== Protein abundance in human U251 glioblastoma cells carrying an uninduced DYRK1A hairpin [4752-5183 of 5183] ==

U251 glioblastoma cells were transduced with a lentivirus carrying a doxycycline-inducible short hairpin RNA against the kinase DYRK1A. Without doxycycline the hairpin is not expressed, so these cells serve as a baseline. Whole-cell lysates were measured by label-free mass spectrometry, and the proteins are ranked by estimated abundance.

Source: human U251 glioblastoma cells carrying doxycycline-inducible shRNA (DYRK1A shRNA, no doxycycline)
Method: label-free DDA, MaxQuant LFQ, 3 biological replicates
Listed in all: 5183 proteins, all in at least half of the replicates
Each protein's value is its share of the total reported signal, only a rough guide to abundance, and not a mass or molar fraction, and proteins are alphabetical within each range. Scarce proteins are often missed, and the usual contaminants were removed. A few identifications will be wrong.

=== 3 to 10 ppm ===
gene	protein_name
ABCC4	ATP-binding cassette sub-family C member 4
ACADS	Short-chain specific acyl-CoA dehydrogenase, mitochondrial
ACSL1	Long-chain-fatty-acid--CoA ligase 1
AFF4	AF4/FMR2 family member 4
AKTIP	AKT-interacting protein
ALG11	GDP-Man:Man(3)GlcNAc(2)-PP-Dol alpha-1,2-mannosyltransferase
ALG13	UDP-N-acetylglucosamine transferase subunit ALG13
AMDHD2	N-acetylglucosamine-6-phosphate deacetylase
ANAPC10	Anaphase-promoting complex subunit 10
ANAPC16	Anaphase-promoting complex subunit 16
ANAPC2	Anaphase-promoting complex subunit 2
ANK2	Ankyrin-2
ANKRD13A	Ankyrin repeat domain-containing protein 13A
ANKRD54	Ankyrin repeat domain-containing protein 54
ANKS1A	Ankyrin repeat and SAM domain-containing protein 1A
APTX	Aprataxin
ARHGEF11	Rho guanine nucleotide exchange factor 11
ASAP2	Arf-GAP with SH3 domain, ANK repeat and PH domain-containing protein 2
ASB1	Ankyrin repeat and SOCS box protein 1
ASRGL1	Isoaspartyl peptidase/L-asparaginase
ATAD3B	ATPase family AAA domain-containing protein 3B
ATG2B	Autophagy-related protein 2 homolog B
ATR	Serine/threonine-protein kinase ATR
AURKA	Aurora kinase A
AVEN	Cell death regulator Aven
B4GAT1	Beta-1,4-glucuronyltransferase 1
BBS2	BBSome complex member BBS2
BCAS3	BCAS3 microtubule associated cell migration factor
BCR	Breakpoint cluster region protein
BLOC1S1	Biogenesis of lysosome-related organelles complex 1 subunit 1
BOLA3	BolA-like protein 3
BRD8	Bromodomain-containing protein 8
BST1	ADP-ribosyl cyclase/cyclic ADP-ribose hydrolase 2
BTN2A1/BTN2A2	Butyrophilin subfamily 2 member A1
C2orf76	UPF0538 protein C2orf76
CASP8	Caspase-8
CBLL1	E3 ubiquitin-protein ligase Hakai
CBS	Cystathionine beta-synthase
CCDC134	Coiled-coil domain-containing protein 134
CCDC137	Coiled-coil domain-containing protein 137
CCNY	Cyclin-Y
CCPG1	Cell cycle progression protein 1
CDC123	Translation initiation factor eIF2 assembly protein
CDC20	Cell division cycle protein 20 homolog
CDK5RAP2	CDK5 regulatory subunit-associated protein 2
CDKAL1	Threonylcarbamoyladenosine tRNA methylthiotransferase
CDON	Cell adhesion molecule-related/down-regulated by oncogenes
CHAC2	Glutathione-specific gamma-glutamylcyclotransferase 2
CHAF1A	Chromatin assembly factor 1 subunit A
CHCHD1	Small ribosomal subunit protein mS37
CHD8	Chromodomain-helicase-DNA-binding protein 8
CHN1	N-chimaerin
CIC	Protein capicua homolog
CKAP2	Cytoskeleton-associated protein 2
CLEC2B	C-type lectin domain family 2 member B
CLSTN1	Calsyntenin-1
CNOT4	CCR4-NOT transcription complex subunit 4
COL1A1	Collagen alpha-1(I) chain
COL4A1	Collagen alpha-1(IV) chain
COMMD3	COMM domain-containing protein 3
COQ5	2-methoxy-6-polyprenyl-1,4-benzoquinol methylase, mitochondrial
CYTH3/CYTH2	Cytohesin-3
DAXX	Death domain-associated protein 6
DDX49	Probable ATP-dependent RNA helicase DDX49
DDX52	Probable ATP-dependent RNA helicase DDX52
DERPC	Decreased expression in renal and prostate cancer protein
DGLUCY	D-glutamate cyclase, mitochondrial
DHRSX	Polyprenol dehydrogenase
DHX40	Probable ATP-dependent RNA helicase DHX40
DLGAP5	Disks large-associated protein 5
DOK1	Docking protein 1
DSN1	Kinetochore-associated protein DSN1 homolog
DUS2	tRNA-dihydrouridine(20) synthase [NAD(P)+]-like
EARS2	Nondiscriminating glutamyl-tRNA synthetase EARS2, mitochondrial
ECSIT	Evolutionarily conserved signaling intermediate in Toll pathway, mitochondrial
EFNB2	Ephrin-B2
EHMT2	Histone-lysine N-methyltransferase EHMT2
EIF4ENIF1	Eukaryotic translation initiation factor 4E transporter
EPHB4	Ephrin type-B receptor 4
ERBB2	Receptor tyrosine-protein kinase erbB-2
ERVK3-1	Endogenous retrovirus group K3 member 1
ETFDH	Electron transfer flavoprotein-ubiquinone oxidoreductase, mitochondrial
EXD2	Exonuclease 3'-5' domain-containing protein 2
FAAP100	Fanconi anemia core complex-associated protein 100
FAM168A	Protein FAM168A
FAM241B	Protein FAM241B
FAM8A1	Protein FAM8A1
FARP1	FERM, ARHGEF and pleckstrin domain-containing protein 1
FBXO4	F-box only protein 4
FCSK	L-fucose kinase
FDX2	Ferredoxin-2, mitochondrial
FIBP	Acidic fibroblast growth factor intracellular-binding protein
FKBP7	Peptidyl-prolyl cis-trans isomerase FKBP7
FPGS	Folylpolyglutamate synthase, mitochondrial
FRG1	Protein FRG1
FRZB	Secreted frizzled-related protein 3
FYN	Tyrosine-protein kinase Fyn
GALNT17	Polypeptide N-acetylgalactosaminyltransferase 17
GFM2	Ribosome-releasing factor 2, mitochondrial
GK/GK3	Glycerol kinase
GLDN	Gliomedin
GLE1	mRNA export factor GLE1
GNAI1	Guanine nucleotide-binding protein G(i) subunit alpha-1
GOLPH3L	Golgi phosphoprotein 3-like
GON7	EKC/KEOPS complex subunit GON7
GPN3	GPN-loop GTPase 3
GPS2	G protein pathway suppressor 2
GTF2E2	Transcription initiation factor IIE subunit beta
HAUS1	HAUS augmin-like complex subunit 1
HAUS2	HAUS augmin-like complex subunit 2
HAUS3	HAUS augmin-like complex subunit 3
HAUS7	HAUS augmin-like complex subunit 7
HLCS	Biotin--protein ligase
HPSE	Heparanase
HSD17B11	Estradiol 17-beta-dehydrogenase 11
HSD17B7	3-keto-steroid reductase/17-beta-hydroxysteroid dehydrogenase 7
HSP90AB4P	Putative heat shock protein HSP 90-beta 4
HYCC1	Hyccin
IFT81	Intraflagellar transport protein 81 homolog
INPP1	Inositol polyphosphate 1-phosphatase
INTS13	Integrator complex subunit 13
INTS4	Integrator complex subunit 4
INTS9	Integrator complex subunit 9
IQSEC2	IQ motif and SEC7 domain-containing protein 2
ISCA2	Iron-sulfur cluster assembly 2 homolog, mitochondrial
ITM2C	Integral membrane protein 2C
KANK1	KN motif and ankyrin repeat domain-containing protein 1
KATNAL1	Katanin p60 ATPase-containing subunit A-like 1
KIF21A	Kinesin-like protein KIF21A
KTI12	Protein KTI12 homolog
KXD1	KxDL motif-containing protein 1
LDLR	Low-density lipoprotein receptor
LIG4	DNA ligase 4
LPCAT3	Lysophospholipid acyltransferase 5
LRRC58	Leucine-rich repeat-containing protein 58
LY96	Lymphocyte antigen 96
MAK16	Protein MAK16 homolog
MAN2A2	Alpha-mannosidase 2x
MAPK8	Mitogen-activated protein kinase 8
MATN2	Matrilin-2
MCAT	Malonyl-CoA-acyl carrier protein transacylase, mitochondrial
MCUB	Calcium uniporter regulatory subunit MCUb, mitochondrial
MDN1	Midasin
MEAF6	Chromatin modification-related protein MEAF6
MED24	Mediator of RNA polymerase II transcription subunit 24
MED8	Mediator of RNA polymerase II transcription subunit 8
METTL2B	tRNA N(3)-cytidine methyltransferase METTL2B
MFSD1	Lysosomal dipeptide transporter MFSD1
MFSD6	Major facilitator superfamily domain-containing protein 6
MGAT1	Alpha-1,3-mannosyl-glycoprotein 2-beta-N-acetylglucosaminyltransferase
MGAT4B	Alpha-1,3-mannosyl-glycoprotein 4-beta-N-acetylglucosaminyltransferase B
Mgu	Uroporphyrinogen-III synthase
MKRN2	E3 ubiquitin-protein ligase makorin-2
MLLT1	Protein ENL
MMP24OS	Protein MMP24OS
MOB1B	MOB kinase activator 1B
MOB2	MOB kinase activator 2
MOCS3	Adenylyltransferase and sulfurtransferase MOCS3
MON1B	Vacuolar fusion protein MON1 homolog B
MRPL51	Large ribosomal subunit protein mL51
MRPL52	Large ribosomal subunit protein mL52
MRPS10	Small ribosomal subunit protein uS10m
MTMR9	Myotubularin-related protein 9
MTX3	Metaxin-3
MUL1	Mitochondrial ubiquitin ligase activator of NFKB 1
MZT2A	Mitotic-spindle organizing protein 2A
NAA38	N-alpha-acetyltransferase 38, NatC auxiliary subunit
NAA40	N-alpha-acetyltransferase 40
NCOA2	Nuclear receptor coactivator 2
NDOR1	NADPH-dependent diflavin oxidoreductase 1
NHLRC3	NHL repeat-containing protein 3
NOP53	Ribosome biogenesis protein NOP53
NR2C2	Nuclear receptor subfamily 2 group C member 2
NSMCE4A	Non-structural maintenance of chromosomes element 4 homolog A
NTAQ1	Protein N-terminal glutamine amidohydrolase
OPLAH	5-oxoprolinase
ORC5	Origin recognition complex subunit 5
OTUD7B	OTU domain-containing protein 7B
PARD3	Partitioning defective 3 homolog
PARG	Poly(ADP-ribose) glycohydrolase
PAXBP1	PAX3- and PAX7-binding protein 1
PCF11	Pre-mRNA cleavage complex 2 protein Pcf11
PDZD11	PDZ domain-containing protein 11
PEX12	Peroxisome assembly protein 12
PGGT1B	Geranylgeranyl transferase type-1 subunit beta
PHACTR4	Phosphatase and actin regulator 4
PHAF1	Phagosome assembly factor 1
PHF14	PHD finger protein 14
PHF23	PHD finger protein 23
PIGU	GPI-anchor transamidase component PIGU
PLXNA2	Plexin-A2
PLXNA3	Plexin-A3
PMF1	Polyamine-modulated factor 1
POLR1F	DNA-directed RNA polymerase I subunit RPA43
POMGNT2	Protein O-linked-mannose beta-1,4-N-acetylglucosaminyltransferase 2
POMP	Proteasome maturation protein
PPAN	Suppressor of SWI4 1 homolog
PPP2R3A	Serine/threonine-protein phosphatase 2A regulatory subunit B'' subunit alpha
PPT2	Lysosomal thioesterase PPT2
PRUNE1	Exopolyphosphatase PRUNE1
PSMG4	Proteasome assembly chaperone 4
PTPN14	Tyrosine-protein phosphatase non-receptor type 14
QPCTL	Glutaminyl-peptide cyclotransferase-like protein
RAB2B	Ras-related protein Rab-2B
RALGAPA2	Ral GTPase-activating protein subunit alpha-2
RBPJ	Recombining binding protein suppressor of hairless
RCL1	RNA 3'-terminal phosphate cyclase-like protein
RCOR1	REST corepressor 1
RETREG2	Reticulophagy regulator 2
RHBDD2	Rhomboid domain-containing protein 2
RICTOR	Rapamycin-insensitive companion of mTOR
RIN1	Ras and Rab interactor 1
RNF2	E3 ubiquitin-protein ligase RING2
RPS6KA5	Ribosomal protein S6 kinase alpha-5
RRP15	RRP15-like protein
RRP8	Ribosomal RNA-processing protein 8
RSBN1L	Lysine-specific demethylase RSBN1L
RSRC2	Arginine/serine-rich coiled-coil protein 2
RUNX1	Runt-related transcription factor 1
RUSF1	RUS family member 1
SAP30	Histone deacetylase complex subunit SAP30
SCAF1	Splicing factor, arginine/serine-rich 19
SCO2	Protein SCO2 homolog, mitochondrial
SDC3	Syndecan-3
SELENON	Selenoprotein N
SEPHS2	Selenide, water dikinase 2
SFRP1	Secreted frizzled-related protein 1
SFXN4	Sideroflexin-4
SHARPIN	Sharpin
SHB	SH2 domain-containing adapter protein B
SIRT1	NAD-dependent protein deacetylase sirtuin-1
SLBP	Histone RNA hairpin-binding protein
SLC25A15	Mitochondrial ornithine transporter 1
SLC2A3/SLC2A14	Solute carrier family 2, facilitated glucose transporter member 3
SLC35F2	Solute carrier family 35 member F2
SLC38A9	Neutral amino acid transporter 9
SLC39A6	Zinc transporter ZIP6
SLC52A2	Solute carrier family 52, riboflavin transporter, member 2
SMG5	Nonsense-mediated mRNA decay factor SMG5
SMIM20	Small integral membrane protein 20
SMYD2	N-lysine methyltransferase SMYD2
SMYD3	Histone-lysine N-methyltransferase SMYD3
SPATA20	Spermatogenesis-associated protein 20
SSNA1	Microtubule nucleation factor SSNA1
STAMBPL1	AMSH-like protease
STEAP3	Metalloreductase STEAP3
STIM2	Stromal interaction molecule 2
STON1	Stonin-1
STRADA	STE20-related kinase adapter protein alpha
STX18	Syntaxin-18
STXBP5	Syntaxin-binding protein 5
SURF1	Surfeit locus protein 1
SYDE1	Rho GTPase-activating protein SYDE1
SYF2	Pre-mRNA-splicing factor SYF2
TAPT1	Transmembrane anterior posterior transformation protein 1 homolog
TBC1D2B	TBC1 domain family member 2B
TCF12	Transcription factor 12
TFE3	Transcription factor E3
TGFB2	Transforming growth factor beta-2 proprotein
TLCD3A	TLC domain-containing protein 3A
TLE5	TLE family member 5
TLK1	Serine/threonine-protein kinase tousled-like 1
TMEM104	Transmembrane protein 104
TMEM168	Transmembrane protein 168
TMEM175	Endosomal/lysosomal proton channel TMEM175
TMEM259	Membralin
TMEM62	Transmembrane protein 62
TMEM87B	Transmembrane protein 87B
TMLHE	Trimethyllysine dioxygenase, mitochondrial
TRABD	TraB domain-containing protein
TRAPPC10	Trafficking protein particle complex subunit 10
TRAPPC6A	Trafficking protein particle complex subunit 6A
TRIM24	Transcription intermediary factor 1-alpha
TRIM5	Tripartite motif-containing protein 5
TRMT11	tRNA (guanine(10)-N(2))-methyltransferase TRMT11
TRMU	Mitochondrial tRNA-specific 2-thiouridylase 1
TSC1	Hamartin
TTL	Tubulin--tyrosine ligase
TUBGCP5	Gamma-tubulin complex component 5
TUT7	Terminal uridylyltransferase 7
TVP23C/TVP23B	Golgi apparatus membrane protein TVP23 homolog C
TXNIP	Thioredoxin-interacting protein
UBAC1	Ubiquitin-associated domain-containing protein 1
UBAC2	Ubiquitin-associated domain-containing protein 2
UBASH3B	Ubiquitin-associated and SH3 domain-containing protein B
ULBP3	UL16-binding protein 3
UNC119	Protein unc-119 homolog A
UNK	RING finger protein unkempt homolog
URB2	Unhealthy ribosome biogenesis protein 2 homolog
URGCP	Up-regulator of cell proliferation
UXS1	UDP-glucuronic acid decarboxylase 1
UXT	Protein UXT
VMA22	Vacuolar ATPase assembly protein VMA22
VTI1A	Vesicle transport through interaction with t-SNAREs homolog 1A
WDR47	WD repeat-containing protein 47
XPO6	Exportin-6
YIPF6	Protein YIPF6
YRDC	Threonylcarbamoyl-AMP synthase
ZC3H13	Zinc finger CCCH domain-containing protein 13
ZDHHC13	Palmitoyltransferase ZDHHC13
ZDHHC20	Palmitoyltransferase ZDHHC20
ZFAND5	AN1-type zinc finger protein 5
ZFAND6	AN1-type zinc finger protein 6
ZNF622	Cytoplasmic 60S subunit biogenesis factor ZNF622

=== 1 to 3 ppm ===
gene_name	protein
ABCB10	ATP-binding cassette sub-family B member 10, mitochondrial
ACTR8	Actin-related protein 8
ADA	Adenosine deaminase
AGFG2	Arf-GAP domain and FG repeat-containing protein 2
ALDH3B1	Aldehyde dehydrogenase family 3 member B1
AP4B1	AP-4 complex subunit beta-1
AP5B1	AP-5 complex subunit beta-1
AP5Z1	AP-5 complex subunit zeta-1
ARID5B	AT-rich interactive domain-containing protein 5B
BBX	HMG box transcription factor BBX
BTBD9	BTB/POZ domain-containing protein 9
C3orf38	Uncharacterized protein C3orf38
CARD19	Caspase recruitment domain-containing protein 19
CBX8	Chromobox protein homolog 8
CCNA2	Cyclin-A2
CERS4	Ceramide synthase 4
CLDND1	Claudin domain-containing protein 1
COQ6	Ubiquinone biosynthesis monooxygenase COQ6, mitochondrial
CRADD	Death domain-containing protein CRADD
CTU2	Cytoplasmic tRNA 2-thiolation protein 2
CYB5R4	Cytochrome b5 reductase 4
CYP2U1	Cytochrome P450 2U1
DAPK2	Death-associated protein kinase 2
DGCR8	Microprocessor complex subunit DGCR8
DOCK6	Dedicator of cytokinesis protein 6
EPG5	Ectopic P granules protein 5 homolog
ERCC4	DNA repair endonuclease XPF
EVI5L	EVI5-like protein
FARP2	FERM, ARHGEF and pleckstrin domain-containing protein 2
FBXL15	F-box/LRR-repeat protein 15
FBXL20	F-box/LRR-repeat protein 20
FBXL8	F-box/LRR-repeat protein 8
FSD1	Fibronectin type III and SPRY domain-containing protein 1
GPALPP1	GPALPP motifs-containing protein 1
GPAT4	Glycerol-3-phosphate acyltransferase 4
GPCPD1	Glycerophosphocholine phosphodiesterase GPCPD1
HDHD3	Haloacid dehalogenase-like hydrolase domain-containing protein 3
HECTD4	Probable E3 ubiquitin-protein ligase HECTD4
HEMK2	Methyltransferase HEMK2
HOOK2	Protein Hook homolog 2
IFT56	Intraflagellar transport protein 56
IFT57	Intraflagellar transport protein 57 homolog
IMPACT	Protein IMPACT
KDELR3	ER lumen protein-retaining receptor 3
KDM3A	Lysine-specific demethylase 3A
KIAA1143	Uncharacterized protein KIAA1143
LYRM2	LYR motif-containing protein 2
LYRM7	Complex III assembly factor LYRM7
MACO1	Macoilin
MAP7D3	MAP7 domain-containing protein 3
MAPKAP1	Target of rapamycin complex 2 subunit MAPKAP1
MAU2	MAU2 chromatid cohesion factor homolog
MB21D2	Nucleotidyltransferase MB21D2
MBD4	Methyl-CpG-binding domain protein 4
MED10	Mediator of RNA polymerase II transcription subunit 10
MEST	Mesoderm-specific transcript homolog protein
MFSD12	Major facilitator superfamily domain-containing protein 12
MIF4GD	MIF4G domain-containing protein
MKRN1	E3 ubiquitin-protein ligase makorin-1
MMTAG2	Multiple myeloma tumor-associated protein 2
MPG	DNA-3-methyladenine glycosylase
MPHOSPH6	M-phase phosphoprotein 6
MRPS21	Small ribosomal subunit protein bS21m
MRS2	Magnesium transporter MRS2 homolog, mitochondrial
MTRES1	Mitochondrial transcription rescue factor 1
NACC2	Nucleus accumbens-associated protein 2
NFATC2IP	NFATC2-interacting protein
NSUN5	28S rRNA (cytosine-C(5))-methyltransferase
OSCP1	Protein OSCP1
OSGEPL1	tRNA N6-adenosine threonylcarbamoyltransferase, mitochondrial
PCMTD1	Protein-L-isoaspartate O-methyltransferase domain-containing protein 1
PEX16	Peroxisomal membrane protein PEX16
PKD2	Polycystin-2
PLCD1	1-phosphatidylinositol 4,5-bisphosphate phosphodiesterase delta-1
PPCDC	Phosphopantothenoylcysteine decarboxylase
PRKAA2	5'-AMP-activated protein kinase catalytic subunit alpha-2
PRKAB2	5'-AMP-activated protein kinase subunit beta-2
PRORP	Mitochondrial ribonuclease P catalytic subunit
RAB6B	Ras-related protein Rab-6B
RABGAP1L	Rab GTPase-activating protein 1-like
RBM6	RNA-binding protein 6
RBPMS	RNA-binding protein with multiple splicing
RILPL1	RILP-like protein 1
RIOK2	Serine/threonine-protein kinase RIO2
RIT1	GTP-binding protein Rit1
RMND1	Required for meiotic nuclear division protein 1 homolog
RNF31	E3 ubiquitin-protein ligase RNF31
RPP25L	Ribonuclease P protein subunit p25-like protein
S100A3	Protein S100-A3
SDC4	Syndecan-4
SFT2D3	Vesicle transport protein SFT2C
SIK2	Serine/threonine-protein kinase SIK2
SIN3B	Paired amphipathic helix protein Sin3b
SLC2A6	Solute carrier family 2, facilitated glucose transporter member 6
SNTA1	Alpha-1-syntrophin
SPINDOC	Spindlin interactor and repressor of chromatin-binding protein
SS18	Protein SSXT
STK33	Serine/threonine-protein kinase 33
SUFU	Suppressor of fused homolog
TAF9B	Transcription initiation factor TFIID subunit 9B
TANC2	Protein TANC2
TEAD1	Transcriptional enhancer factor TEF-1
TFAP2C	Transcription factor AP-2 gamma
TIMM29	Mitochondrial import inner membrane translocase subunit Tim29
TMEM115	Transmembrane protein 115
TMEM160	Transmembrane protein 160
TMEM161B	Transmembrane protein 161B
TOR3A	Torsin-3A
TP53I11	Tumor protein p53-inducible protein 11
TPST1	Protein-tyrosine sulfotransferase 1
TRAF1	TNF receptor-associated factor 1
TRAPPC2B/TRAPPC2	Trafficking protein particle complex subunit 2B
TRMT5	tRNA (guanine(37)-N(1))-methyltransferase
TTC13	Tetratricopeptide repeat protein 13
TTPAL	Alpha-tocopherol transfer protein-like
TUSC3	Dolichyl-diphosphooligosaccharide--protein glycosyltransferase subunit TUSC3
TYK2	Non-receptor tyrosine-protein kinase TYK2
UMAD1	UBAP1-MVB12-associated (UMA)-domain containing protein 1
VNN1	Pantetheinase
WDR37	WD repeat-containing protein 37
WDR45	WD repeat domain phosphoinositide-interacting protein 4
XPC	DNA repair protein complementing XP-C cells
YEATS2	YEATS domain-containing protein 2
ZFYVE19	Abscission/NoCut checkpoint regulator
ZNF579	Zinc finger protein 579
ZNF687	Zinc finger protein 687
ZSWIM8	Zinc finger SWIM domain-containing protein 8

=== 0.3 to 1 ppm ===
gene_name	protein_name
CENPP	Centromere protein P